# NT5C3A – Cytosolic 5'-nucleotidase 3A, Homo sapiens (entries 1 to 212 of 638)

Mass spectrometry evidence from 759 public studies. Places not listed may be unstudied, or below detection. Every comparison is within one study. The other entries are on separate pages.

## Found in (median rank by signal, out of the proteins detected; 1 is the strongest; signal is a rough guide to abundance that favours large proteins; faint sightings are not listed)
* soleus muscle; rank 290 of 4700 (2 studies, 270 to 320)
* OCI-Ly1 cells; rank 420 of 7900 (1 study)
* SK-MEL-2 cells; rank 400 of 6600 (1 study)
* NCI-H929 cells; rank 580 of 8500 (1 study)
* stratum corneum; rank 420 of 3500 (1 study)
* type 2 skeletal muscle fibers; rank 340 of 1900 (1 study)
* type 1 skeletal muscle fibers; rank 360 of 1900 (1 study)
* reticulocytes; rank 320 of 1200 (1 study)
* VL-17A cells; rank 790 of 6100 (1 study)
* blood platelets; rank 510 of 2600 (4 studies, 440 to 1000)
* organotypic epidermis; rank 890 of 6700 (1 study)
* upper respiratory tract swabs (Homo sapiens with Severe acute respiratory syndrome coronavirus 2); rank 410 of 1200 (1 study)
* skeletal muscle fibers; rank 560 of 2200 (7 studies, 280 to 910)
* SNU-C5 cells (Homo sapiens with Escherichia coli); rank 1200 of 9100 (1 study)
* skeletal muscle; rank 560 of 2100 (17 studies, middle half 420 to 760)
* fibroblasts (Homo sapiens with Human betaherpesvirus 5); rank 1100 of 6900 (1 study)
* SNU-C5 cells; rank 1200 of 8000 (1 study)
* platelets; rank 750 of 3300 (6 studies, 590 to 1700)
* bone marrow reticulocytes; rank 560 of 1700 (1 study)
* MCF7 and T47D cells; rank 1200 of 7400 (1 study)
* muscle-tendon tissue; rank 780 of 3000 (1 study)
* skin; rank 730 of 2600 (4 studies, 190 to 3100)
* cultured breast cell line; rank 1200 of 6900 (1 study)
* Panc 10.05 cells; rank 1100 of 5500 (1 study)
* Ramos cells; rank 1100 of 5500 (4 studies, 880 to 1300)
* NUGC cells; rank 740 of 2200 (1 study)
* AsPC-1 cells; rank 1000 of 4000 (3 studies, 960 to 1200)
* RC-K8 cells; rank 1400 of 7800 (1 study)
* SW1990 cells; rank 1400 of 7000 (1 study)
* HPAC cells; rank 1300 of 6100 (1 study)
* red blood cells; rank 460 of 760 (1 study)
* pericytes (Homo sapiens with Severe acute respiratory syndrome coronavirus 2); rank 1300 of 6500 (1 study)
* SW620 cells; rank 1400 of 6800 (3 studies, 1200 to 1600)
* LM2 cells; rank 1400 of 7400 (1 study)
* LM3 cells; rank 1200 of 5300 (1 study)
* skin organoid epidermis; rank 1400 of 7100 (1 study)
* pericytes (Homo sapiens with Human immunodeficiency virus 1 with Severe acute respiratory syndrome coronavirus 2); rank 1400 of 6500 (1 study)
* lymphoblastoid cells; rank 1100 of 3600 (2 studies, 940 to 1200)
* THP-1 cells (Homo sapiens with Mycobacterium marinum); rank 970 of 3100 (1 study)
* GP2d cells; rank 1400 of 6200 (1 study)
* MKN45 cells; rank 900 of 2400 (1 study)
* pelvis bone marrow; rank 1300 of 5500 (1 study)
* urothelial cells (Homo sapiens with BK polyomavirus); rank 1600 of 7500 (1 study)
* sputum; rank 810 of 1800 (1 study)
* MCF7-TR cells; rank 1100 of 3100 (1 study)
* intestinal organoid monolayers (Homo sapiens with microbial community); rank 1500 of 6300 (1 study)
* urothelial cells; rank 1700 of 7500 (1 study)
* pericytes; rank 1600 of 6500 (1 study)
* colon; rank 1300 of 4800 (3 studies, 620 to 2300)
* Calu-3 cells (Homo sapiens with Severe acute respiratory syndrome coronavirus 2); rank 1700 of 7400 (4 studies, 1500 to 2500)
* gastric cancer cell lines; rank 1700 of 7500 (1 study)
* Capan-2 cells; rank 960 of 2400 (3 studies, 940 to 1500)
* A549 cells (Homo sapiens with Severe acute respiratory syndrome coronavirus 2); rank 1600 of 6000 (2 studies, 1300 to 1800)
* HMy2.C1R cells; rank 1800 of 7700 (1 study)
* colon goblet cells; rank 1700 of 6800 (1 study)
* iPSC-derived midbrain progenitor cells; rank 1700 of 6700 (1 study)
* jejunal enterocytes; rank 1600 of 6200 (1 study)
* JJN-3 cells; rank 1900 of 8400 (1 study)
* tear fluid; rank 1100 of 3100 (4 studies, 880 to 1300)
* liver spheroids; rank 1600 of 5900 (1 study)
* cervical squamous cell carcinoma cells; rank 1700 of 6300 (1 study)
* Huh7 cells (Homo sapiens with MERS coronavirus); rank 1700 of 6900 (1 study)
* blood; rank 1200 of 3400 (1 study)
* A549 cells (Homo sapiens with Influenza A virus); rank 1900 of 8600 (3 studies, 1000 to 3000)
* peripheral blood mononuclear cells; rank 1600 of 6100 (4 studies, 1500 to 3000)
* KM12SM cells; rank 1700 of 6700 (1 study)
* RPMI-8226 cells; rank 1700 of 6200 (2 studies, 870 to 2500)
* MKN cells; rank 1000 of 2200 (1 study)
* HPAF-II cells; rank 1300 of 3800 (2 studies)
* GSC456 glioblastoma stem cells; rank 1800 of 7000 (1 study)
* naive B cells; rank 1200 of 3300 (2 studies, 980 to 1500)
* MEL202 R625G-DEG cells; rank 1900 of 7900 (1 study)
* KMS-34 cells; rank 1500 of 4700 (1 study)
* cancer cell lines; rank 1800 of 6900 (2 studies, 1000 to 2700)
* KM12C cells; rank 1800 of 6800 (1 study)
* fibroblasts (Homo sapiens with human cytomegalovirus); rank 1800 of 6600 (1 study)
* UMRC-2 cells; rank 1100 of 2400 (1 study)
* heart left ventricle; rank 1900 of 6800 (2 studies, 1400 to 2300)
* KM12 cells; rank 1700 of 5500 (2 studies, 1400 to 2000)
* SW1463 cells; rank 2100 of 8600 (1 study)
* A549-hACE2 cells (Homo sapiens with Severe acute respiratory syndrome coronavirus 2); rank 1900 of 6700 (1 study)
* LS174T cells; rank 1800 of 6000 (1 study)
* A-498 cells; rank 1700 of 5300 (2 studies)
* A549-hACE2 cells; rank 1900 of 6700 (1 study)
* left ventricle myocardium; rank 1200 of 2700 (1 study)
* osteosarcoma cells; rank 2000 of 7100 (1 study)
* tumor interstitial fluid; rank 1100 of 2200 (1 study)
* SCC61 cells; rank 1400 of 3300 (1 study)
* left atrium; rank 1700 of 5300 (1 study)
* LS180 cells; rank 2500 of 11000 (1 study)
* pancreatic neuroendocrine neoplasm; rank 2000 of 7000 (1 study)
* OV231 cells; rank 2000 of 7200 (1 study)
* B cells; rank 1300 of 2900 (3 studies, 830 to 1900)
* intervertebral disc; rank 910 of 1400 (1 study)
* MDA-MB-468 cells; rank 1900 of 6200 (4 studies, 1600 to 2400)
* NUGC-4 cells; rank 1200 of 2300 (1 study)
* epidermis of skin equivalent; rank 1500 of 3700 (1 study)
* HCC1937 cells; rank 1600 of 4100 (1 study)
* prostate cancer organoids; rank 2100 of 7100 (1 study)
* right atrium; rank 1800 of 5200 (2 studies, 1600 to 1900)
* HT-29 cells; rank 2300 of 8300 (4 studies, 790 to 3600)
* glioma stem cells; rank 2100 of 7000 (3 studies, 2000 to 3000)
* Flp-In 293 cells; rank 2200 of 7700 (1 study)
* Calu-3 cells; rank 2200 of 7400 (2 studies, 1900 to 2400)
* Huh1 cells; rank 1900 of 5900 (2 studies, 1400 to 2400)
* giant cell tumor of bone cells; rank 2100 of 7000 (1 study)
* A431 cells; rank 2300 of 7900 (3 studies, 2100 to 2700)
* urothelial tumor cells; rank 1600 of 3700 (1 study)
* EGI-1 cells; rank 2000 of 5800 (1 study)
* A673 cells; rank 2000 of 5900 (2 studies, 1600 to 2400)
* K029A cells; rank 2100 of 6600 (1 study)
* gingival crevicular fluid (Homo sapiens with microbial community); rank 1300 of 2500 (1 study)
* RH36 cells; rank 1700 of 4300 (1 study)
* KYSE-270 cells; rank 2400 of 8300 (1 study)
* bone marrow plasma cells; rank 1900 of 4900 (2 studies, 1300 to 2400)
* colorectal cancer organoids; rank 2100 of 6300 (2 studies, 1200 to 3000)
* pancreatic β-like cell spheroids; rank 1300 of 2400 (1 study)
* NCI-H660 cells; rank 2600 of 9500 (1 study)
* tonsil; rank 1900 of 5000 (1 study)
* BT-20 cells; rank 2100 of 6000 (2 studies, 1800 to 2400)
* LS1034 cells; rank 2400 of 7900 (1 study)
* retinal pigment epithelium; rank 2300 of 7100 (1 study)
* WM239A cells; rank 2300 of 7200 (1 study)
* N/TERT-1 keratinocytes; rank 2200 of 6900 (1 study)
* 1321N1 cells; rank 2800 of 11000 (1 study)
* cholangiocytes; rank 2300 of 7500 (1 study)
* SET-2 cells; rank 2100 of 5900 (1 study)
* Huh7 cells (Homo sapiens with SARS coronavirus); rank 2200 of 6500 (1 study)
* EBC-1 cells; rank 1900 of 5000 (2 studies, 1400 to 2400)
* left ventricle; rank 1900 of 5000 (5 studies, 1200 to 2500)
* myocardium; rank 2100 of 6000 (1 study)
* TT cells; rank 2500 of 8100 (1 study)
* renal proximal tubular epithelial cells; rank 2400 of 7500 (1 study)
* H226 cells; rank 1500 of 3100 (1 study)
* colorectal tumor; rank 1800 of 4000 (3 studies, 1600 to 1800)
* urothelial tumoroids; rank 1700 of 3800 (1 study)
* T2 cells; rank 1900 of 4700 (1 study)
* epidermis; rank 1200 of 1900 (1 study)
* bone marrow mesenchymal stem cells; rank 2300 of 7100 (1 study)
* renal proximal tubular epithelial cells (Homo sapiens with BK polyomavirus); rank 2400 of 7500 (1 study)
* T47D cells; rank 2000 of 5200 (6 studies, 1300 to 3400)
* HFFF-TERT fibroblasts (Homo sapiens with human cytomegalovirus); rank 2100 of 5800 (1 study)
* mobilized peripheral blood CD34+ cells; rank 2600 of 8300 (1 study)
* cancer-associated fibroblasts; rank 2300 of 6700 (2 studies, 1600 to 3000)
* bronchoalveolar lavage fluid; rank 1600 of 3200 (2 studies, 980 to 2200)
* bronchial epithelial cells; rank 2100 of 5500 (1 study)
* HFFF-TERT fibroblasts (Homo sapiens with Human betaherpesvirus 5); rank 2400 of 7000 (2 studies, 2200 to 2600)
* SUIT-2 cells; rank 1400 of 2500 (1 study)
* SD-1 cells; rank 2200 of 5700 (1 study)
* Ewing sarcoma xenograft tumors (Homo sapiens with Mus musculus); rank 2200 of 5600 (1 study)
* nasal epithelium ALI culture (Homo sapiens with Severe acute respiratory syndrome coronavirus 2); rank 1900 of 4300 (1 study)
* SQ20B cells; rank 1600 of 3200 (1 study)
* PEO1 cells; rank 2300 of 6300 (1 study)
* urine; rank 1400 of 2300 (1 study)
* interventricular septum; rank 2200 of 5400 (1 study)
* right ventricle myocardium; rank 1500 of 2600 (1 study)
* A549 cells (Homo sapiens with Influenza B virus); rank 2100 of 5300 (1 study)
* Caco-2 cells (Homo sapiens with Severe acute respiratory syndrome coronavirus 2); rank 2100 of 5200 (3 studies, 1700 to 2500)
* SU.86.86 cells; rank 2600 of 7900 (1 study)
* neutrophils; rank 2100 of 5000 (1 study)
* HGEK-16 gingival keratinocytes (Homo sapiens with Aggregatibacter aphrophilus); rank 1700 of 3300 (1 study)
* Huh7 cells (Homo sapiens with Severe acute respiratory syndrome coronavirus 2); rank 2600 of 7600 (1 study)
* foreskin fibroblasts; rank 2500 of 7200 (1 study)
* nasal epithelium ALI culture; rank 1900 of 4300 (1 study)
* HaCaT cells (Homo sapiens with Human alphaherpesvirus 1); rank 2300 of 5800 (1 study)
* HGEK-16 gingival keratinocytes (Homo sapiens with Aggregatibacter actinomycetemcomitans); rank 1700 of 3300 (1 study)
* cultured cancer cells; rank 2700 of 8300 (1 study)
* MFM223 and MDA-MB-231 cells; rank 2500 of 6900 (1 study)
* BxPC-3 cells; rank 1700 of 3400 (2 studies)
* OECM-1 cells; rank 2500 of 6700 (1 study)
* pancreatic cancer cell lines; rank 1800 of 3500 (1 study)
* kidney; rank 2400 of 6400 (1 study)
* MDA-MB-231 cells; rank 2300 of 5700 (21 studies, middle half 1900 to 2400)
* iPSC-derived dopaminergic neurons; rank 2800 of 8800 (1 study)
* NB4 cells; rank 2100 of 4900 (2 studies, 1400 to 2800)
* Hs 766T cells; rank 1600 of 2700 (1 study)
* LGG275 astrocytoma cells; rank 2200 of 5300 (1 study)
* TEX cells; rank 2500 of 6800 (1 study)
* breast tumor; rank 2000 of 4500 (2 studies, 680 to 3400)
* BT-474 cells; rank 2300 of 5800 (4 studies, 1400 to 2700)
* low-grade serous ovarian cancer cells; rank 1800 of 3400 (1 study)
* iPSC-derived neural cells; rank 2800 of 8300 (1 study)
* HGEK-16 gingival keratinocytes (Homo sapiens with Aggregatibacter aphrophilus with Aggregatibacter actinomycetemcomitans); rank 1800 of 3300 (1 study)
* SW480 cells; rank 2600 of 6900 (7 studies, 1700 to 3600)
* pancreatic tumor; rank 2800 of 8200 (2 studies, 2100 to 3500)
* HL-60 cells; rank 2300 of 5700 (3 studies, 1500 to 3100)
* prostate tumor orthograft (Homo sapiens with Mus musculus); rank 1700 of 3000 (1 study)
* HFFF-TERT fibroblasts (Homo sapiens with Vaccinia virus); rank 2600 of 6900 (2 studies, 1600 to 3600)
* 22Rv1 cells; rank 2200 of 5100 (8 studies, middle half 1900 to 2400)
* bronchial epithelial cells (Homo sapiens with Severe acute respiratory syndrome coronavirus 2); rank 2300 of 5400 (1 study)
* Flp-In T-REx 293 cells; rank 2800 of 8300 (1 study)
* CD8+ T cells; rank 1700 of 2900 (1 study)
* MM.1S cells; rank 2400 of 6100 (6 studies, 1800 to 3000)
* MDA-MB-231-LM2 cells; rank 2300 of 5600 (1 study)
* thyroid gland; rank 2000 of 4000 (1 study)
* HaCaT cells; rank 2400 of 5800 (3 studies, 1600 to 3700)
* osteoblasts; rank 2600 of 7100 (1 study)
* Hs 578T cells; rank 2400 of 5600 (2 studies, 2100 to 2600)
* SK-BR-3 cells; rank 2400 of 5600 (1 study)
* pancreatic islets; rank 2200 of 4700 (3 studies, 2000 to 2400)
* MD55A3 cells; rank 2800 of 7700 (1 study)
* low-grade serous ovarian carcinoma cell lines; rank 2300 of 5500 (1 study)
* A549 cells; rank 2600 of 6700 (20 studies, middle half 1800 to 3100)
* LP-1 cells; rank 2900 of 8100 (1 study)
* T24 cells; rank 2800 of 7700 (2 studies, 2100 to 3500)
* HFF-1 cells (Homo sapiens with Human betaherpesvirus 5); rank 2300 of 5100 (1 study)
* HFFF-TERT fibroblasts; rank 2600 of 6900 (2 studies, 1600 to 3700)
* 293T cells; rank 2800 of 7600 (1 study)
* mesangial cells; rank 2600 of 6800 (1 study)
* testis; rank 2400 of 5700 (1 study)
* BT-549 cells; rank 2700 of 7000 (3 studies, 2500 to 3900)
* T-REx-293 cells; rank 2700 of 7100 (2 studies)